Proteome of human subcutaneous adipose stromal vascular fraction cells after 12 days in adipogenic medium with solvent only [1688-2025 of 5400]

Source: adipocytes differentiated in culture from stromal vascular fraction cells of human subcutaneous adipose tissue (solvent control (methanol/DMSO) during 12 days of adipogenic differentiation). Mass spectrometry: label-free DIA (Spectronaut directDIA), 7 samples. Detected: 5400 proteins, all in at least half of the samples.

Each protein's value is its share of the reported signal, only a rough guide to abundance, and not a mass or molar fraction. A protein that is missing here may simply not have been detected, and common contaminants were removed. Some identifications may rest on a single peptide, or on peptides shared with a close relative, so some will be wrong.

1688. UQCR10 – Cytochrome b-c1 complex subunit 9 [Q9UDW1]  75 ppm
1689. RAB34 – Ras-related protein Rab-34 [Q9BZG1]  75 ppm
1690. CLINT1 – Clathrin interactor 1 [Q14677]  75 ppm
1691. CAPRIN1 – Caprin-1 [Q14444]  74 ppm
1692. PLS1 – Plastin-1 [Q14651]  74 ppm
1693. ARHGDIB – Rho GDP-dissociation inhibitor 2 [P52566]  74 ppm
1694. ADSL – Adenylosuccinate lyase [P30566]  74 ppm
1695. NOB1 – RNA-binding protein NOB1 [Q9ULX3]  74 ppm
1696. ARHGEF1 – Rho guanine nucleotide exchange factor 1 [Q92888]  74 ppm
1697. ALG5 – Dolichyl-phosphate beta-glucosyltransferase [Q9Y673]  74 ppm
1698. PPFIBP1 – Liprin-beta-1 [Q86W92]  74 ppm
1699. GLRX3 – Glutaredoxin-3 [O76003]  73 ppm
1700. WASHC5 – WASH complex subunit 5 [Q12768]  73 ppm
1701. PRKG1 – cGMP-dependent protein kinase 1 [Q13976]  73 ppm
1702. FKBP8 – Peptidyl-prolyl cis-trans isomerase FKBP8 [Q14318]  73 ppm
1703. SLC44A2 – Choline transporter-like protein 2 [Q8IWA5]  73 ppm
1704. NUCB2 – Nucleobindin-2 [P80303]  73 ppm
1705. YIF1A – Protein YIF1A [O95070]  73 ppm
1706. ATP5PB – ATP synthase peripheral stalk subunit b, mitochondrial [P24539]  73 ppm
1707. NDUFA9 – NADH dehydrogenase [ubiquinone] 1 alpha subcomplex subunit 9, mitochondrial [Q16795]  73 ppm
1708. NEDD8 – Ubiquitin-like protein NEDD8 [Q15843]  73 ppm
1709. LXN – Latexin [Q9BS40]  73 ppm
1710. PPIL1 – Peptidyl-prolyl cis-trans isomerase-like 1 [Q9Y3C6]  73 ppm
1711. APOL2 – Apolipoprotein L2 [Q9BQE5]  73 ppm
1712. CSNK1A1 – Casein kinase I isoform alpha [P48729]  72 ppm
1713. WASH3P – Putative WAS protein family homolog 3 [C4AMC7]  72 ppm
1714. HCFC1 – Host cell factor 1 [P51610]  72 ppm
1715. PDCD1LG2 – Programmed cell death 1 ligand 2 [Q9BQ51]  72 ppm
1716. MTHFD2 – Bifunctional methylenetetrahydrofolate dehydrogenase/cyclohydrolase, mitochondrial [P13995]  72 ppm
1717. OXCT1 – Succinyl-CoA:3-ketoacid coenzyme A transferase 1, mitochondrial [P55809]  72 ppm
1718. NPC1 – NPC intracellular cholesterol transporter 1 [O15118]  72 ppm
1719. MFSD10 – Major facilitator superfamily domain-containing protein 10 [Q14728]  72 ppm
1720. SORBS1 – Sorbin and SH3 domain-containing protein 1 [Q9BX66]  72 ppm
1721. IGBP1 – Immunoglobulin-binding protein 1 [P78318]  72 ppm
1722. NIPSNAP1 – Protein NipSnap homolog 1 [Q9BPW8]  72 ppm
1723. TBC1D10B – TBC1 domain family member 10B [Q4KMP7]  72 ppm
1724. EPS15 – Epidermal growth factor receptor substrate 15 [P42566]  72 ppm
1725. DDX19A – ATP-dependent RNA helicase DDX19A [Q9NUU7]  72 ppm
1726. CYB5B – Cytochrome b5 type B [O43169]  72 ppm
1727. PI4KA – Phosphatidylinositol 4-kinase alpha [P42356]  71 ppm
1728. JTB – Protein JTB [O76095]  71 ppm
1729. BLOC1S2 – Biogenesis of lysosome-related organelles complex 1 subunit 2 [Q6QNY1]  71 ppm
1730. CSNK2B – Casein kinase II subunit beta [P67870]  71 ppm
1731. ABHD14B – Putative protein-lysine deacylase ABHD14B [Q96IU4]  71 ppm
1732. NDUFB4 – NADH dehydrogenase [ubiquinone] 1 beta subcomplex subunit 4 [O95168]  71 ppm
1733. MYBBP1A – Myb-binding protein 1A [Q9BQG0]  71 ppm
1734. MAGED2 – Melanoma-associated antigen D2 [Q9UNF1]  71 ppm
1735. SEPTIN10 – Septin-10 [Q9P0V9]  71 ppm
1736. F13A1 – Coagulation factor XIII A chain [P00488]  71 ppm
1737. CD47 – Leukocyte surface antigen CD47 [Q08722]  71 ppm
1738. SMAP1 – Stromal membrane-associated protein 1 [Q8IYB5]  71 ppm
1739. DNASE2 – Deoxyribonuclease-2-alpha [O00115]  71 ppm
1740. VAPB – Vesicle-associated membrane protein-associated protein B/C [O95292]  71 ppm
1741. SLC35B2 – Adenosine 3'-phospho 5'-phosphosulfate transporter 1 [Q8TB61]  71 ppm
1742. GPC1 – Glypican-1 [P35052]  70 ppm
1743. DPP7 – Dipeptidyl peptidase 2 [Q9UHL4]  70 ppm
1744. HGS – Hepatocyte growth factor-regulated tyrosine kinase substrate [O14964]  70 ppm
1745. SRP72 – Signal recognition particle subunit SRP72 [O76094]  70 ppm
1746. DCLK1 – Serine/threonine-protein kinase DCLK1 [O15075]  70 ppm
1747. EIF4A2 – Eukaryotic initiation factor 4A-II [Q14240]  70 ppm
1748. ARHGAP17 – Rho GTPase-activating protein 17 [Q68EM7]  70 ppm
1749. BAG3 – BAG family molecular chaperone regulator 3 [O95817]  70 ppm
1750. UTS2 – Urotensin-2 [O95399]  70 ppm
1751. MXRA7 – Matrix-remodeling-associated protein 7 [P84157]  70 ppm
1752. PTGFRN – Prostaglandin F2 receptor negative regulator [Q9P2B2]  70 ppm
1753. CYB5A – Cytochrome b5 [P00167]  70 ppm
1754. C1QBP – Complement component 1 Q subcomponent-binding protein, mitochondrial [Q07021]  70 ppm
1755. RPL39 – Large ribosomal subunit protein eL39 [P62891]  70 ppm
1756. CCDC22 – Coiled-coil domain-containing protein 22 [O60826]  69 ppm
1757. GYG1 – Glycogenin-1 [P46976]  69 ppm
1758. IFI30 – Gamma-interferon-inducible lysosomal thiol reductase [P13284]  69 ppm
1759. LSM2 – U6 snRNA-associated Sm-like protein LSm2 [Q9Y333]  69 ppm
1760. BPGM – Bisphosphoglycerate mutase [P07738]  69 ppm
1761. SHOC2 – Leucine-rich repeat protein SHOC-2 [Q9UQ13]  69 ppm
1762. PNPT1 – Polyribonucleotide nucleotidyltransferase 1, mitochondrial [Q8TCS8]  69 ppm
1763. PSMD14 – 26S proteasome non-ATPase regulatory subunit 14 [O00487]  69 ppm
1764. TMTC3 – Protein O-mannosyl-transferase TMTC3 [Q6ZXV5]  69 ppm
1765. NECAP2 – Adaptin ear-binding coat-associated protein 2 [Q9NVZ3]  69 ppm
1766. SNAP23 – Synaptosomal-associated protein 23 [O00161]  69 ppm
1767. ORMDL2 – ORM1-like protein 2 [Q53FV1]  68 ppm
1768. EIF2B5 – Translation initiation factor eIF2B subunit epsilon [Q13144]  68 ppm
1769. EFEMP1 – EGF-containing fibulin-like extracellular matrix protein 1 [Q12805]  68 ppm
1770. IRGQ – Immunity-related GTPase family Q protein [Q8WZA9]  68 ppm
1771. CEP170 – Centrosomal protein of 170 kDa [Q5SW79]  68 ppm
1772. ATG7 – Ubiquitin-like modifier-activating enzyme ATG7 [O95352]  68 ppm
1773. ROMO1 – Reactive oxygen species modulator 1 [P60602]  68 ppm
1774. COMMD5 – COMM domain-containing protein 5 [Q9GZQ3]  68 ppm
1775. SLC12A4 – Solute carrier family 12 member 4 [Q9UP95]  68 ppm
1776. ATP1B1 – Sodium/potassium-transporting ATPase subunit beta-1 [P05026]  68 ppm
1777. ENOPH1 – Enolase-phosphatase E1 [Q9UHY7]  68 ppm
1778. DAZAP1 – DAZ-associated protein 1 [Q96EP5]  68 ppm
1779. IGF2BP2 – Insulin-like growth factor 2 mRNA-binding protein 2 [Q9Y6M1]  68 ppm
1780. RNASET2 – Ribonuclease T2 [O00584]  68 ppm
1781. CISD2 – CDGSH iron-sulfur domain-containing protein 2 [Q8N5K1]  68 ppm
1782. NES – Nestin [P48681]  68 ppm
1783. UBE2D3 – Ubiquitin-conjugating enzyme E2 D3 [P61077]  68 ppm
1784. HEATR1 – HEAT repeat-containing protein 1 [Q9H583]  68 ppm
1785. PCBD1 – Pterin-4-alpha-carbinolamine dehydratase [P61457]  67 ppm
1786. SYNGR2 – Synaptogyrin-2 [O43760]  67 ppm
1787. ATG3 – Ubiquitin-like-conjugating enzyme ATG3 [Q9NT62]  67 ppm
1788. PFAS – Phosphoribosylformylglycinamidine synthase [O15067]  67 ppm
1789. STXBP3 – Syntaxin-binding protein 3 [O00186]  67 ppm
1790. VAMP2 – Vesicle-associated membrane protein 2 [P63027]  67 ppm
1791. ATP6V1C1 – V-type proton ATPase subunit C 1 [P21283]  67 ppm
1792. LSM4 – U6 snRNA-associated Sm-like protein LSm4 [Q9Y4Z0]  67 ppm
1793. NDUFA13 – NADH dehydrogenase [ubiquinone] 1 alpha subcomplex subunit 13 [Q9P0J0]  67 ppm
1794. TM9SF2 – Transmembrane 9 superfamily member 2 [Q99805]  67 ppm
1795. NDUFS2 – NADH dehydrogenase [ubiquinone] iron-sulfur protein 2, mitochondrial [O75306]  67 ppm
1796. MTX1 – Metaxin-1 [Q13505]  67 ppm
1797. CDV3 – Protein CDV3 homolog [Q9UKY7]  67 ppm
1798. LAMTOR2 – Ragulator complex protein LAMTOR2 [Q9Y2Q5]  66 ppm
1799. SART3 – Spliceosome associated factor 3, U4/U6 recycling protein [Q15020]  66 ppm
1800. ASMTL – Probable bifunctional dTTP/UTP pyrophosphatase/methyltransferase protein [O95671]  66 ppm
1801. COMMD10 – COMM domain-containing protein 10 [Q9Y6G5]  66 ppm
1802. DNAJC13 – DnaJ homolog subfamily C member 13 [O75165]  66 ppm
1803. MTCH1 – Mitochondrial carrier homolog 1 [Q9NZJ7]  66 ppm
1804. DCAKD – Dephospho-CoA kinase domain-containing protein [Q8WVC6]  66 ppm
1805. SNRPF – Small nuclear ribonucleoprotein F [P62306]  66 ppm
1806. RAPH1 – Ras-associated and pleckstrin homology domains-containing protein 1 [Q70E73]  66 ppm
1807. DDX42 – ATP-dependent RNA helicase DDX42 [Q86XP3]  66 ppm
1808. DEK – Protein DEK [P35659]  66 ppm
1809. CNIH4 – Protein cornichon homolog 4 [Q9P003]  66 ppm
1810. TNPO2 – Transportin-2 [O14787]  66 ppm
1811. PLEKHO2 – Pleckstrin homology domain-containing family O member 2 [Q8TD55]  66 ppm
1812. SUPT16H – FACT complex subunit SPT16 [Q9Y5B9]  66 ppm
1813. PRCP – Lysosomal Pro-X carboxypeptidase [P42785]  66 ppm
1814. PSMB8 – Proteasome subunit beta type-8 [P28062]  66 ppm
1815. YKT6 – Synaptobrevin homolog YKT6 [O15498]  66 ppm
1816. WDFY1 – WD repeat and FYVE domain-containing protein 1 [Q8IWB7]  66 ppm
1817. Q6ZSR9 – Uncharacterized protein FLJ45252  66 ppm
1818. AP3D1 – AP-3 complex subunit delta-1 [O14617]  66 ppm
1819. PRRC2C – Protein PRRC2C [Q9Y520]  66 ppm
1820. BPNT2 – Golgi-resident adenosine 3',5'-bisphosphate 3'-phosphatase [Q9NX62]  66 ppm
1821. ACSL1 – Long-chain-fatty-acid--CoA ligase 1 [P33121]  66 ppm
1822. DIAPH2 – Protein diaphanous homolog 2 [O60879]  66 ppm
1823. MROH1 – Maestro heat-like repeat-containing protein family member 1 [Q8NDA8]  65 ppm
1824. IFI35 – Interferon-induced 35 kDa protein [P80217]  65 ppm
1825. SRSF11 – Serine/arginine-rich splicing factor 11 [Q05519]  65 ppm
1826. AKT1 – RAC-alpha serine/threonine-protein kinase [P31749]  65 ppm
1827. UCHL5 – Ubiquitin carboxyl-terminal hydrolase isozyme L5 [Q9Y5K5]  65 ppm
1828. BANF1 – Barrier-to-autointegration factor [O75531]  65 ppm
1829. SEC61G – Protein transport protein Sec61 subunit gamma [P60059]  65 ppm
1830. LRRN2 – Leucine-rich repeat neuronal protein 2 [O75325]  65 ppm
1831. WFS1 – Wolframin [O76024]  65 ppm
1832. DDX3Y – ATP-dependent RNA helicase DDX3Y [O15523]  65 ppm
1833. ARFGAP2 – ADP-ribosylation factor GTPase-activating protein 2 [Q8N6H7]  65 ppm
1834. ERH – Enhancer of rudimentary homolog [P84090]  65 ppm
1835. JPT2 – Jupiter microtubule associated homolog 2 [Q9H910]  65 ppm
1836. GSK3B – Glycogen synthase kinase-3 beta [P49841]  65 ppm
1837. CPSF6 – Cleavage and polyadenylation specificity factor subunit 6 [Q16630]  64 ppm
1838. MOB4 – MOB-like protein phocein [Q9Y3A3]  64 ppm
1839. GPAA1 – GPI-anchor transamidase component GPAA1 [O43292]  64 ppm
1840. LSM12 – Protein LSM12 [Q3MHD2]  64 ppm
1841. CD93 – Complement component C1q receptor [Q9NPY3]  64 ppm
1842. GRN – Progranulin [P28799]  64 ppm
1843. PCYT1A – Choline-phosphate cytidylyltransferase A [P49585]  64 ppm
1844. CHMP5 – Charged multivesicular body protein 5 [Q9NZZ3]  64 ppm
1845. NCK1 – SH2/SH3 adapter protein NCK1 [P16333]  64 ppm
1846. ELMOD2 – ELMO domain-containing protein 2 [Q8IZ81]  64 ppm
1847. LYPLAL1 – Lysophospholipase-like protein 1 [Q5VWZ2]  64 ppm
1848. SLC25A20 – Mitochondrial carnitine/acylcarnitine carrier protein [O43772]  64 ppm
1849. SOD3 – Extracellular superoxide dismutase [Cu-Zn] [P08294]  63 ppm
1850. LGALS3BP – Galectin-3-binding protein [Q08380]  63 ppm
1851. CDC42BPB – Serine/threonine-protein kinase MRCK beta [Q9Y5S2]  63 ppm
1852. IVD – Isovaleryl-CoA dehydrogenase, mitochondrial [P26440]  63 ppm
1853. FBN1 – Fibrillin-1 [P35555]  63 ppm
1854. PCOLCE – Procollagen C-endopeptidase enhancer 1 [Q15113]  63 ppm
1855. NAA15 – N-alpha-acetyltransferase 15, NatA auxiliary subunit [Q9BXJ9]  63 ppm
1856. CLSTN1 – Calsyntenin-1 [O94985]  63 ppm
1857. SLC43A3 – Equilibrative nucleobase transporter 1 [Q8NBI5]  63 ppm
1858. ALDH1A1 – Aldehyde dehydrogenase 1A1 [P00352]  63 ppm
1859. HERC4 – Probable E3 ubiquitin-protein ligase HERC4 [Q5GLZ8]  63 ppm
1860. NHLRC2 – NHL repeat-containing protein 2 [Q8NBF2]  62 ppm
1861. DAAM1 – Disheveled-associated activator of morphogenesis 1 [Q9Y4D1]  62 ppm
1862. CHD4 – Chromodomain-helicase-DNA-binding protein 4 [Q14839]  62 ppm
1863. CCDC6 – Coiled-coil domain-containing protein 6 [Q16204]  62 ppm
1864. SLC25A1 – Tricarboxylate transport protein, mitochondrial [P53007]  62 ppm
1865. PRPF6 – Pre-mRNA-processing factor 6 [O94906]  62 ppm
1866. MPST – 3-mercaptopyruvate sulfurtransferase [P25325]  62 ppm
1867. STON1 – Stonin-1 [Q9Y6Q2]  62 ppm
1868. DNAJA1 – DnaJ homolog subfamily A member 1 [P31689]  62 ppm
1869. CMAS – N-acylneuraminate cytidylyltransferase [Q8NFW8]  62 ppm
1870. ASAP1 – Arf-GAP with SH3 domain, ANK repeat and PH domain-containing protein 1 [Q9ULH1]  62 ppm
1871. NRBP1 – Nuclear receptor-binding protein [Q9UHY1]  62 ppm
1872. AIP – AH receptor-interacting protein [O00170]  62 ppm
1873. ALG2 – Alpha-1,3/1,6-mannosyltransferase ALG2 [Q9H553]  62 ppm
1874. VKORC1L1 – Vitamin K epoxide reductase complex subunit 1-like protein 1 [Q8N0U8]  62 ppm
1875. EPS15L1 – Epidermal growth factor receptor substrate 15-like 1 [Q9UBC2]  62 ppm
1876. SUCLA2 – Succinate--CoA ligase [ADP-forming] subunit beta, mitochondrial [Q9P2R7]  62 ppm
1877. MRAS – Ras-related protein M-Ras [O14807]  62 ppm
1878. NDUFB10 – NADH dehydrogenase [ubiquinone] 1 beta subcomplex subunit 10 [O96000]  62 ppm
1879. ACSL3 – Fatty acid CoA ligase Acsl3 [O95573]  62 ppm
1880. LUC7L2 – Putative RNA-binding protein Luc7-like 2 [Q9Y383]  62 ppm
1881. TMED1 – Transmembrane emp24 domain-containing protein 1 [Q13445]  62 ppm
1882. AP3M2 – AP-3 complex subunit mu-2 [P53677]  62 ppm
1883. NAPG – Gamma-soluble NSF attachment protein [Q99747]  61 ppm
1884. CEMIP – Cell migration-inducing and hyaluronan-binding protein [Q8WUJ3]  61 ppm
1885. SMAD9 – Mothers against decapentaplegic homolog 9 [O15198]  61 ppm
1886. PITRM1 – Presequence protease, mitochondrial [Q5JRX3]  61 ppm
1887. LILRA4 – Leukocyte immunoglobulin-like receptor subfamily A member 4 [P59901]  61 ppm
1888. TRIOBP – TRIO and F-actin-binding protein [Q9H2D6]  61 ppm
1889. FDPS – Farnesyl pyrophosphate synthase [P14324]  61 ppm
1890. ACTL6A – Actin-like protein 6A [O96019]  61 ppm
1891. MARVELD1 – MARVEL domain-containing protein 1 [Q9BSK0]  61 ppm
1892. ZFPL1 – Zinc finger protein-like 1 [O95159]  61 ppm
1893. RMDN3 – Regulator of microtubule dynamics protein 3 [Q96TC7]  61 ppm
1894. YIPF3 – Protein YIPF3 [Q9GZM5]  61 ppm
1895. IMPA1 – Inositol monophosphatase 1 [P29218]  61 ppm
1896. NOP56 – Nucleolar protein 56 [O00567]  61 ppm
1897. TMEM263 – Transmembrane protein 263 [Q8WUH6]  61 ppm
1898. ABCE1 – ATP-binding cassette sub-family E member 1 [P61221]  61 ppm
1899. IDH3B – Isocitrate dehydrogenase [NAD] subunit beta, mitochondrial [O43837]  60 ppm
1900. STX8 – Syntaxin-8 [Q9UNK0]  60 ppm
1901. UBAP2L – Ubiquitin-associated protein 2-like [Q14157]  60 ppm
1902. BPNT1 – 3'(2'),5'-bisphosphate nucleotidase 1 [O95861]  60 ppm
1903. CORO1A – Coronin-1A [P31146]  60 ppm
1904. VPS28 – Vacuolar protein sorting-associated protein 28 homolog [Q9UK41]  60 ppm
1905. PTER – N-acetyltaurine hydrolase [Q96BW5]  60 ppm
1906. MRPL37 – Large ribosomal subunit protein mL37 [Q9BZE1]  60 ppm
1907. TMEM214 – Transmembrane protein 214 [Q6NUQ4]  60 ppm
1908. DNAJC11 – DnaJ homolog subfamily C member 11 [Q9NVH1]  60 ppm
1909. EDIL3 – EGF-like repeat and discoidin I-like domain-containing protein 3 [O43854]  60 ppm
1910. PRKACA – cAMP-dependent protein kinase catalytic subunit alpha [P17612]  60 ppm
1911. SH3D19 – SH3 domain-containing protein 19 [Q5HYK7]  60 ppm
1912. CLIP1 – CAP-Gly domain-containing linker protein 1 [P30622]  60 ppm
1913. ELN – Elastin [P15502]  60 ppm
1914. FBL – rRNA 2'-O-methyltransferase fibrillarin [P22087]  60 ppm
1915. PMM2 – Phosphomannomutase 2 [O15305]  60 ppm
1916. PAFAH1B3 – Platelet-activating factor acetylhydrolase IB subunit alpha1 [Q15102]  60 ppm
1917. SLC7A1 – High affinity cationic amino acid transporter 1 [P30825]  60 ppm
1918. SELENOM – Selenoprotein M [Q8WWX9]  60 ppm
1919. SGTA – Small glutamine-rich tetratricopeptide repeat-containing protein alpha [O43765]  60 ppm
1920. RRAGA – Ras-related GTP-binding protein A [Q7L523]  60 ppm
1921. EOGT – EGF domain-specific O-linked N-acetylglucosamine transferase [Q5NDL2]  60 ppm
1922. MBNL2 – Muscleblind-like protein 2 [Q5VZF2]  60 ppm
1923. PAX6 – Paired box protein Pax-6 [P26367]  59 ppm
1924. PARP1 – Poly [ADP-ribose] polymerase 1 [P09874]  59 ppm
1925. VPS35L – VPS35 endosomal protein-sorting factor-like [Q7Z3J2]  59 ppm
1926. TECR – Very-long-chain enoyl-CoA reductase [Q9NZ01]  59 ppm
1927. ADAM10 – Disintegrin and metalloproteinase domain-containing protein 10 [O14672]  59 ppm
1928. RPL37A – Large ribosomal subunit protein eL43 [P61513]  59 ppm
1929. ARMC9 – LisH domain-containing protein ARMC9 [Q7Z3E5]  59 ppm
1930. EXOC7 – Exocyst complex component 7 [Q9UPT5]  59 ppm
1931. SMN1 – Survival motor neuron protein [Q16637]  59 ppm
1932. GFPT2 – Glutamine--fructose-6-phosphate aminotransferase [isomerizing] 2 [O94808]  59 ppm
1933. CASK – Peripheral plasma membrane protein CASK [O14936]  59 ppm
1934. ZC3HAV1 – Zinc finger CCCH-type antiviral protein 1 [Q7Z2W4]  59 ppm
1935. SMS – Spermine synthase [P52788]  59 ppm
1936. SRP54 – Signal recognition particle subunit SRP54 [P61011]  59 ppm
1937. H1-10 – Histone H1.10 [Q92522]  59 ppm
1938. UFC1 – Ubiquitin-fold modifier-conjugating enzyme 1 [Q9Y3C8]  59 ppm
1939. CZIB – CXXC motif containing zinc binding protein [Q9NWV4]  59 ppm
1940. RTN2 – Reticulon-2 [O75298]  59 ppm
1941. CARS2 – Probable cysteine--tRNA ligase, mitochondrial [Q9HA77]  59 ppm
1942. COPZ2 – Coatomer subunit zeta-2 [Q9P299]  59 ppm
1943. RALA – Ras-related protein Ral-A [P11233]  59 ppm
1944. SRSF9 – Serine/arginine-rich splicing factor 9 [Q13242]  59 ppm
1945. ASCC3 – Activating signal cointegrator 1 complex subunit 3 [Q8N3C0]  59 ppm
1946. DUSP12 – Dual specificity protein phosphatase 12 [Q9UNI6]  59 ppm
1947. SUCLG2 – Succinate--CoA ligase [GDP-forming] subunit beta, mitochondrial [Q96I99]  59 ppm
1948. GSDMD – Gasdermin-D [P57764]  58 ppm
1949. SWAP70 – Switch-associated protein 70 [Q9UH65]  58 ppm
1950. PAK6 – Serine/threonine-protein kinase PAK 6 [Q9NQU5]  58 ppm
1951. CTIF – CBP80/20-dependent translation initiation factor [O43310]  58 ppm
1952. FSTL1 – Follistatin-related protein 1 [Q12841]  58 ppm
1953. PAPSS1 – Bifunctional 3'-phosphoadenosine 5'-phosphosulfate synthase 1 [O43252]  58 ppm
1954. OSBP – Oxysterol-binding protein 1 [P22059]  58 ppm
1955. AOC2 – Amine oxidase [copper-containing] 2 [O75106]  58 ppm
1956. PGM2L1 – Glucose 1,6-bisphosphate synthase [Q6PCE3]  58 ppm
1957. MRPL45 – Large ribosomal subunit protein mL45 [Q9BRJ2]  58 ppm
1958. WIPF1 – WAS/WASL-interacting protein family member 1 [O43516]  58 ppm
1959. YTHDF3 – YTH domain-containing family protein 3 [Q7Z739]  58 ppm
1960. GMFB – Glia maturation factor beta [P60983]  58 ppm
1961. MAP7D1 – MAP7 domain-containing protein 1 [Q3KQU3]  58 ppm
1962. GSTT1 – Glutathione S-transferase theta-1 [P30711]  58 ppm
1963. SNX5 – Sorting nexin-5 [Q9Y5X3]  58 ppm
1964. TOMM22 – Mitochondrial import receptor subunit TOM22 homolog [Q9NS69]  58 ppm
1965. RND3 – Rho-related GTP-binding protein RhoE [P61587]  58 ppm
1966. EMC2 – ER membrane protein complex subunit 2 [Q15006]  58 ppm
1967. TJP1 – Tight junction protein 1 [Q07157]  58 ppm
1968. RAP2B – Ras-related protein Rap-2b [P61225]  58 ppm
1969. RAD50 – DNA repair protein RAD50 [Q92878]  58 ppm
1970. ALDH3A2 – Aldehyde dehydrogenase family 3 member A2 [P51648]  58 ppm
1971. MYO5A – Unconventional myosin-Va [Q9Y4I1]  58 ppm
1972. PACSIN2 – Protein kinase C and casein kinase substrate in neurons protein 2 [Q9UNF0]  57 ppm
1973. VBP1 – Prefoldin subunit 3 [P61758]  57 ppm
1974. NT5C – 5'(3')-deoxyribonucleotidase, cytosolic type [Q8TCD5]  57 ppm
1975. SF3A3 – Splicing factor 3A subunit 3 [Q12874]  57 ppm
1976. NTMT1 – N-terminal Xaa-Pro-Lys N-methyltransferase 1 [Q9BV86]  57 ppm
1977. NIT1 – Deaminated glutathione amidase [Q86X76]  57 ppm
1978. ACTR10 – Actin-related protein 10 [Q9NZ32]  57 ppm
1979. CLN5 – Bis(monoacylglycero)phosphate synthase CLN5 [O75503]  57 ppm
1980. SIGMAR1 – Sigma non-opioid intracellular receptor 1 [Q99720]  57 ppm
1981. GOLT1B – Vesicle transport protein GOT1B [Q9Y3E0]  57 ppm
1982. MRPL17 – Large ribosomal subunit protein bL17m [Q9NRX2]  57 ppm
1983. PLSCR3 – Phospholipid scramblase 3 [Q9NRY6]  57 ppm
1984. CCDC47 – PAT complex subunit CCDC47 [Q96A33]  57 ppm
1985. ECHS1 – Enoyl-CoA hydratase, mitochondrial [P30084]  57 ppm
1986. PON2 – Serum paraoxonase/arylesterase 2 [Q15165]  57 ppm
1987. IST1 – IST1 homolog [P53990]  56 ppm
1988. SLC30A7 – Zinc transporter 7 [Q8NEW0]  56 ppm
1989. SKIC2 – Superkiller complex protein 2 [Q15477]  56 ppm
1990. DIABLO – Diablo IAP-binding mitochondrial protein [Q9NR28]  56 ppm
1991. MCU – Calcium uniporter protein, mitochondrial [Q8NE86]  56 ppm
1992. NDUFS8 – NADH dehydrogenase [ubiquinone] iron-sulfur protein 8, mitochondrial [O00217]  56 ppm
1993. CUL2 – Cullin-2 [Q13617]  56 ppm
1994. RABGGTA – Geranylgeranyl transferase type-2 subunit alpha [Q92696]  56 ppm
1995. EIF2B3 – Translation initiation factor eIF2B subunit gamma [Q9NR50]  56 ppm
1996. SUN2 – SUN domain-containing protein 2 [Q9UH99]  56 ppm
1997. POGLUT1 – Protein O-glucosyltransferase 1 [Q8NBL1]  56 ppm
1998. UBL5 – Ubiquitin-like protein 5 [Q9BZL1]  56 ppm
1999. ARSB – Arylsulfatase B [P15848]  56 ppm
2000. NDUFB8 – NADH dehydrogenase [ubiquinone] 1 beta subcomplex subunit 8, mitochondrial [O95169]  56 ppm
2001. TMT1A – Thiol S-methyltransferase TMT1A [Q9H8H3]  56 ppm
2002. LZIC – Protein LZIC [Q8WZA0]  56 ppm
2003. PALS2 – Protein PALS2 [Q9NZW5]  56 ppm
2004. RABEP2 – Rab GTPase-binding effector protein 2 [Q9H5N1]  56 ppm
2005. ALAD – Delta-aminolevulinic acid dehydratase [P13716]  56 ppm
2006. CHMP6 – Charged multivesicular body protein 6 [Q96FZ7]  56 ppm
2007. ZBTB1 – Zinc finger and BTB domain-containing protein 1 [Q9Y2K1]  55 ppm
2008. NDUFB9 – NADH dehydrogenase [ubiquinone] 1 beta subcomplex subunit 9 [Q9Y6M9]  55 ppm
2009. EML4 – Echinoderm microtubule-associated protein-like 4 [Q9HC35]  55 ppm
2010. FOCAD – Focadhesin [Q5VW36]  55 ppm
2011. EPM2AIP1 – EPM2A-interacting protein 1 [Q7L775]  55 ppm
2012. SNX18 – Sorting nexin-18 [Q96RF0]  55 ppm
2013. VPS45 – Vacuolar protein sorting-associated protein 45 [Q9NRW7]  55 ppm
2014. SEPTIN5 – Septin-5 [Q99719]  55 ppm
2015. DOCK7 – Dedicator of cytokinesis protein 7 [Q96N67]  55 ppm
2016. DCTD – Deoxycytidylate deaminase [P32321]  55 ppm
2017. PDXDC1 – Pyridoxal-dependent decarboxylase domain-containing protein 1 [Q6P996]  55 ppm
2018. CDK5 – Cyclin-dependent kinase 5 [Q00535]  55 ppm
2019. NXN – Nucleoredoxin [Q6DKJ4]  55 ppm
2020. SAFB – Scaffold attachment factor B1 [Q15424]  55 ppm
2021. GPR155 – Lysosomal cholesterol signaling protein [Q7Z3F1]  55 ppm
2022. NEK7 – Serine/threonine-protein kinase Nek7 [Q8TDX7]  55 ppm
2023. SNX17 – Sorting nexin-17 [Q15036]  55 ppm
2024. CYP27A1 – Sterol 26-hydroxylase, mitochondrial [Q02318]  54 ppm
2025. SDC2 – Syndecan-2 [P34741]  54 ppm